# Macaca mulatta REEP5 (Receptor expression-enhancing protein)

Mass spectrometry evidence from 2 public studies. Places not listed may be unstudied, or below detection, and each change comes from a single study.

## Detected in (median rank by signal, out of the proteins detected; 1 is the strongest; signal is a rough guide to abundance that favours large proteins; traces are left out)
  frontal pole	no. 580 of 6000 (1 study)
  superior temporal gyrus	no. 580 of 6000 (1 study)
  supramarginal gyrus	no. 680 of 6200 (1 study)
  hypothalamus	no. 710 of 6100 (1 study)
  primary visual cortex	no. 340 of 1200 (1 study)
  entorhinal cortex	no. 360 of 1300 (1 study)
  pancreas	no. 750 of 5300 (1 study)
  dorsolateral prefrontal cortex	no. 360 of 1100 (1 study)
  adrenal gland	no. 980 of 7100 (1 study)
  pituitary gland	no. 1000 of 7200 (1 study)
  thyroid gland	no. 890 of 5000 (1 study)
  hippocampus	no. 1000 of 5800 (1 study)
  heart	no. 890 of 3300 (1 study)
  cecum	no. 1400 of 6500 (1 study)
  lung	no. 1300 of 6200 (1 study)
  femoral artery	no. 1000 of 3500 (1 study)
  carotid artery	no. 1300 of 4500 (1 study)
  stomach	no. 1600 of 6600 (1 study)
  liver	no. 1300 of 4900 (1 study)
  skin of back	no. 1400 of 5300 (1 study)
  aortic arch	no. 1500 of 4800 (1 study)
  kidney	no. 1700 of 5900 (1 study)
  duodenum	no. 1700 of 5900 (1 study)
  spleen	no. 1800 of 6400 (1 study)
  ileocecum	no. 1600 of 5300 (1 study)
  facial skin	no. 1400 of 3400 (1 study)
  uterus	no. 1800 of 4800 (1 study)
  fallopian tube	no. 2100 of 6400 (1 study)
  femoral vein	no. 1600 of 3300 (1 study)
  skeletal muscle	no. 1300 of 2000 (1 study)
  thymus	no. 2500 of 6800 (1 study)
  ovary	no. 2400 of 4400 (1 study)